## inx-14 (Innexin-14), Caenorhabditis elegans [O62136]

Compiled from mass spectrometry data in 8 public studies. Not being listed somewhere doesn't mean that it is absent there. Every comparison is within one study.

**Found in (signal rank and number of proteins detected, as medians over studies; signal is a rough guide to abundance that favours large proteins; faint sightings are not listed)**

gonad | rank 1700 of 2500 (1 study)
whole animal | rank 2900 of 5500 (2 studies, 2600 to 3200)
whole body | rank 3100 of 5100 (4 studies, 2100 to 3300)

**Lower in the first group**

day 6 vs day 0, wild type — insoluble protein aggregates from Caenorhabditis elegans — 2.7-fold (n=3)

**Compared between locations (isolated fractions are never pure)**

gonad vs intestine, tissue pooled from five worms — Caenorhabditis elegans — quantified only in gonad, 5 worms (n=4)